**CERS6 Ceramide synthase 6 in Sus scrofa**

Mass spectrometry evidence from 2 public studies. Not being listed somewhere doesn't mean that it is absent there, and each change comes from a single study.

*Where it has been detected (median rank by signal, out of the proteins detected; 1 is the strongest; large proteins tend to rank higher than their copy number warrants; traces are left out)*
distal colon [#2200 of 3200 (1 study)]
cecum [#2400 of 3500 (1 study)]
pituitary gland [#4500 of 6400 (1 study)]